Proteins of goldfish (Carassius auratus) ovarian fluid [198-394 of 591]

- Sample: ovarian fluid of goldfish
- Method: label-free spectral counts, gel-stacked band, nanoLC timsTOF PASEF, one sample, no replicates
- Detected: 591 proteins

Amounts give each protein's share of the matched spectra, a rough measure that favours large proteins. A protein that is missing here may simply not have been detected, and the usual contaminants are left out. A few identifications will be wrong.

rank	id	name	share (%)
198	XP_026059371.1	malate dehydrogenase, cytoplasmic-like	0.094
199	XP_026064907.1	rab GDP dissociation inhibitor beta	0.094
200	XP_026105966.1	perlwapin-like	0.094
201	XP_026099038.1	phosphoglycerate kinase 1	0.094
202	XP_026056418.1	pentraxin fusion protein-like	0.094
203	XP_026078076.1	uncharacterized protein LOC113055910	0.088
204	XP_026089590.1	zona pellucida sperm-binding protein 3-like	0.088
205	XP_026070412.1	clusterin-like	0.088
206	XP_026066226.1	dermatopontin-like	0.088
207	XP_026116121.1	transketolase-like isoform X1	0.088
208	XP_026086230.1	pyruvate kinase PKM-like isoform X1	0.088
209	XP_026105970.1	perlwapin-like isoform X1	0.088
210	XP_026056791.1	complement component C8 gamma chain isoform X1	0.082
211	XP_026137199.1	titin-like isoform X1	0.082
212	XP_026087230.1	uncharacterized protein LOC113061932	0.082
213	XP_026070907.1	low choriolytic enzyme-like isoform X1	0.082
214	XP_026056647.1	coagulation factor XIII A chain-like	0.082
215	XP_026080361.1	uncharacterized protein LOC113057291	0.082
216	XP_026087310.1	protein starmaker-like isoform X1	0.082
217	XP_026139113.1	glyceraldehyde-3-phosphate dehydrogenase 2-like	0.082
218	XP_026079382.1	cystatin-like	0.082
219	XP_026138195.1	alpha-2-macroglobulin-like isoform X1	0.082
220	XP_026090900.1	high choriolytic enzyme 1-like isoform X1	0.082
221	XP_026128792.1	low-density lipoprotein receptor-related protein 2-like	0.082
222	XP_026055230.1	intermediate filament protein ON3-like	0.082
223	XP_026106796.1	ATP synthase subunit beta, mitochondrial-like	0.082
224	XP_026067885.1	nucleolin-like isoform X1	0.082
225	XP_026076526.1	metalloproteinase inhibitor 3-like	0.082
226	XP_026063522.1	venom prothrombin activator porpharin-D-like	0.076
227	XP_026084464.1	triosephosphate isomerase B	0.076
228	XP_026109431.1	amyloid-beta A4 protein isoform X1	0.076
229	XP_026120400.1	melanotransferrin	0.076
230	XP_026067012.1	transitional endoplasmic reticulum ATPase	0.076
231	XP_026136487.1	delta-like protein C	0.076
232	XP_026132807.1	sex hormone-binding globulin-like	0.076
233	XP_026074171.1	phospholipase A1 member A-like isoform X1	0.076
234	XP_026066229.1	myosin-9-like isoform X1	0.076
235	XP_026105967.1	perlwapin-like isoform X1	0.076
236	XP_026110152.1	sialic acid-binding Ig-like lectin 13	0.076
237	XP_026082240.1	alpha-2-antiplasmin-like	0.076
238	XP_026064417.1	uncharacterized protein LOC113047280 isoform X1	0.076
239	XP_026134770.1	creatine kinase B-type-like isoform X3	0.076
240	XP_026062658.1	zona pellucida sperm-binding protein 3-like isoform X1	0.076
241	XP_026067793.1	creatine kinase M-type	0.076
242	XP_026128205.1	follistatin-related protein 1 isoform X1	0.069
243	XP_026077231.1	proline-rich protein 36-like	0.069
244	XP_026068412.1	chymotrypsin-like elastase family member 2A	0.069
245	XP_026055662.1	L-rhamnose-binding lectin CSL3-like	0.069
246	XP_026143195.1	cholesteryl ester transfer protein	0.069
247	XP_026080006.1	neutral and basic amino acid transport protein rBAT	0.069
248	XP_026068847.1	adenosylhomocysteinase B-like	0.069
249	XP_026089580.1	L-lactate dehydrogenase B-A chain-like	0.069
250	XP_026051511.1	alpha-2-antiplasmin-like	0.069
251	XP_026057991.1	rho GDP-dissociation inhibitor 2-like isoform X1	0.069
252	XP_026087706.1	uncharacterized protein LOC113062220	0.069
253	XP_026094382.1	peptidyl-prolyl cis-trans isomerase B	0.069
254	XP_026096867.1	fish-egg lectin-like	0.069
255	XP_026124020.1	haptoglobin-like	0.069
256	XP_026104849.1	A disintegrin and metalloproteinase with thrombospondin motifs adt-1-like	0.069
257	XP_026122336.1	complement C1q-like protein 2	0.069
258	XP_026067689.1	hemoglobin subunit alpha	0.069
259	XP_026080573.1	alpha-2-macroglobulin-like protein 1	0.069
260	XP_026082079.1	alpha-2-macroglobulin-like isoform X1	0.069
261	XP_026068386.1	annexin A1-like	0.069
262	XP_026075465.1	mucin-12-like	0.069
263	XP_026100186.1	hyphally regulated cell wall protein 1-like isoform X14	0.069
264	XP_026092117.1	complement factor H-like	0.063
265	XP_026059219.1	histone H3-like	0.063
266	XP_026146560.1	proteoglycan 4-like	0.063
267	XP_026052911.1	uncharacterized protein LOC113039294	0.063
268	XP_026126432.1	angiopoietin-related protein 7-like	0.063
269	XP_026076204.1	peptidyl-prolyl cis-trans isomerase-like	0.063
270	XP_026107643.1	prostaglandin-H2 D-isomerase-like isoform X1	0.063
271	XP_026096735.1	14-3-3 protein beta/alpha-A-like	0.063
272	XP_026116556.1	endoplasmic reticulum resident protein 27	0.063
273	XP_026056775.1	protein disulfide-isomerase A4-like	0.063
274	XP_026056797.1	lipocalin-like	0.063
275	XP_026085088.1	protein Z-dependent protease inhibitor-like	0.063
276	XP_026109762.1	leukocyte cell-derived chemotaxin-2-like	0.057
277	XP_026095673.1	natterin-3-like	0.057
278	XP_026074220.1	immunoglobulin superfamily member 3-like	0.057
279	XP_026058247.1	carboxypeptidase A1-like	0.057
280	XP_026084801.1	glyceraldehyde-3-phosphate dehydrogenase-like	0.057
281	XP_026092582.1	complement factor H-like isoform X1	0.057
282	XP_026052492.1	ATP synthase subunit alpha, mitochondrial	0.057
283	XP_026058085.1	spondin-1-like	0.057
284	XP_026058908.1	glucose-6-phosphate isomerase-like	0.057
285	XP_026139121.1	fatty acid-binding protein 10-A, liver basic	0.057
286	XP_026144782.1	fatty acid-binding protein, adipocyte-like	0.057
287	XP_026073682.1	metalloproteinase inhibitor 2-like	0.057
288	XP_026146824.1	protein Z-dependent protease inhibitor-like	0.057
289	XP_026126648.1	uncharacterized protein LOC113108033	0.057
290	XP_026103020.1	junctional adhesion molecule A-like	0.057
291	XP_026092006.1	fibroin heavy chain-like isoform X1	0.057
292	XP_026061379.1	delta-like protein C	0.057
293	XP_026052778.1	vitelline membrane outer layer protein 1-like	0.057
294	XP_026053496.1	beta-2-microglobulin-like	0.057
295	XP_026134115.1	cystatin-like	0.057
296	XP_026110142.1	intercellular adhesion molecule 1-like isoform X5	0.057
297	XP_026107588.1	class I histocompatibility antigen, F10 alpha chain-like	0.05
298	XP_026087974.1	uncharacterized protein LOC113062370	0.05
299	XP_026131024.1	inter-alpha-trypsin inhibitor heavy chain H3-like	0.05
300	XP_026065912.1	beta-2-microglobulin-like	0.05
301	XP_026138810.1	apolipoprotein A-I-2-like	0.05
302	XP_026132555.1	elongation factor 2	0.05
303	XP_026057540.1	coagulation factor XIII A chain-like	0.05
304	XP_026124560.1	cystatin-like	0.05
305	XP_026079321.1	fibulin-5	0.05
306	XP_026083239.1	T-complex protein 1 subunit gamma	0.05
307	XP_026123715.1	aggrecan core protein-like isoform X1	0.05
308	XP_026064928.1	glutathione S-transferase P-like	0.05
309	XP_026061619.1	laminin subunit gamma-1	0.05
310	XP_026135699.1	lysozyme g-like isoform X1	0.05
311	XP_026066369.1	alpha-2-macroglobulin-P-like	0.05
312	XP_026108129.1	complement C5-like isoform X1	0.05
313	XP_026096959.1	alpha-enolase isoform X2	0.05
314	XP_026135348.1	plastin-3	0.05
315	XP_026056698.1	carboxypeptidase B-like	0.05
316	XP_026081526.1	WD repeat-containing protein 1-like isoform X1	0.05
317	XP_026105685.1	thioredoxin-like	0.05
318	XP_026113128.1	40S ribosomal protein SA-like	0.05
319	XP_026146243.1	heat shock protein HSP 90-beta-like	0.05
320	XP_026130811.1	collagen alpha-2(VI) chain-like isoform X1	0.05
321	XP_026110216.1	insulin-like growth factor-binding protein complex acid labile subunit	0.05
322	XP_026077055.1	contactin-2-like	0.05
323	XP_026093431.1	coagulation factor XIII A chain-like	0.05
324	XP_026080914.1	guanine nucleotide-binding protein subunit beta-2-like 1	0.05
325	XP_026121371.1	hepatocyte cell adhesion molecule-like	0.044
326	XP_026138204.1	alpha-2-macroglobulin-like	0.044
327	XP_026147079.1	transthyretin-like	0.044
328	XP_026076699.1	mucin-2-like	0.044
329	XP_026145252.1	complement C1q-like protein 4	0.044
330	XP_026110934.1	fibroin heavy chain-like isoform X1	0.044
331	XP_026071043.1	chymotrypsin A-like	0.044
332	XP_026106092.1	complement factor B-like	0.044
333	XP_026077620.1	inter-alpha-trypsin inhibitor heavy chain H3-like	0.044
334	XP_026139040.1	pancreatic alpha-amylase-like	0.044
335	XP_026123497.1	midkine-B-like	0.044
336	XP_026137438.1	glia-derived nexin-like	0.044
337	XP_026117865.1	peroxidasin-like protein isoform X2	0.044
338	XP_026099884.1	A disintegrin and metalloproteinase with thrombospondin motifs 13 isoform X1	0.044
339	XP_026060889.1	complement C1q-like protein 2	0.044
340	XP_026053554.1	fetuin-B-like	0.044
341	XP_026141948.1	apolipoprotein B-100	0.044
342	XP_026141335.1	multiple inositol polyphosphate phosphatase 1-like	0.044
343	XP_026099832.1	L-rhamnose-binding lectin CSL2-like	0.044
344	XP_026093280.1	coagulation factor XIII A chain-like	0.044
345	XP_026054800.1	uncharacterized protein LOC113040759	0.044
346	XP_026069066.1	poly(U)-specific endoribonuclease-A-like	0.044
347	XP_026107130.1	coagulation factor XIII A chain-like	0.044
348	XP_026140841.1	basal cell adhesion molecule-like isoform X1	0.044
349	XP_026112576.1	moesin-like isoform X1	0.044
350	XP_026141287.1	pancreatic alpha-amylase-like	0.044
351	XP_026065298.1	lumican-like	0.044
352	XP_026081521.1	transforming growth factor-beta-induced protein ig-h3-like isoform X1	0.044
353	XP_026087185.1	HHIP-like protein 1	0.044
354	XP_026063308.1	nucleobindin-1-like	0.044
355	XP_026128784.1	uncharacterized protein LOC113109397 isoform X1	0.038
356	XP_026093429.1	inhibin beta A chain-like	0.038
357	XP_026091781.1	complement factor H-like isoform X1	0.038
358	XP_026070081.1	regucalcin-like	0.038
359	XP_026063881.1	2',3'-cyclic-nucleotide 3'-phosphodiesterase-like	0.038
360	XP_026121946.1	phospholipid transfer protein	0.038
361	XP_026108101.1	complement C5-like	0.038
362	XP_026103905.1	ribonuclease-like 3	0.038
363	XP_026101523.1	T-complex protein 1 subunit theta isoform X1	0.038
364	XP_026074064.1	zona pellucida sperm-binding protein 4-like isoform X1	0.038
365	XP_026082080.1	alpha-2-macroglobulin-like isoform X2	0.038
366	XP_026116222.1	acidic mammalian chitinase-like	0.038
367	XP_026091191.1	complement factor H-related protein 1-like	0.038
368	XP_026051050.1	complement C1q-like protein 4, partial	0.038
369	XP_026090388.1	beta-2-microglobulin-like	0.038
370	XP_026106194.1	fructose-bisphosphate aldolase A-like	0.038
371	XP_026113050.1	GPI-anchored CFEM domain protein A-like	0.038
372	XP_026071493.1	14-3-3 protein epsilon-like	0.038
373	XP_026107037.1	zona pellucida sperm-binding protein 3-like isoform X1	0.038
374	XP_026131891.1	fibroin heavy chain-like isoform X1	0.038
375	XP_026139999.1	extracellular matrix protein 1-like isoform X1	0.038
376	XP_026123232.1	intelectin-like	0.038
377	XP_026110933.1	cell wall protein IFF6-like	0.038
378	XP_026054623.1	complement factor H-like	0.038
379	XP_026052771.1	vitelline membrane outer layer protein 1 homolog	0.038
380	XP_026105226.1	40S ribosomal protein S3	0.038
381	XP_026067988.1	neurogenic locus notch homolog protein 1-like	0.038
382	XP_026059225.1	major vault protein isoform X1	0.038
383	XP_026057541.1	coagulation factor XIII A chain-like	0.038
384	XP_026051907.1	neural cell adhesion molecule 1-like isoform X1	0.038
385	XP_026091437.1	renin receptor-like isoform X1	0.031
386	XP_026087492.1	fatty acid-binding protein, heart-like	0.031
387	XP_026099238.1	60S acidic ribosomal protein P0	0.031
388	XP_026097664.1	45 kDa calcium-binding protein	0.031
389	XP_026097025.1	deleted in malignant brain tumors 1 protein-like	0.031
390	XP_026146610.1	protein disulfide-isomerase A6-like	0.031
391	XP_026104713.1	elastase-1-like	0.031
392	XP_026113003.1	galactose-specific lectin nattectin-like	0.031
393	XP_026083774.1	leukocyte elastase inhibitor-like	0.031
394	XP_026097587.1	enolase isoform X1	0.031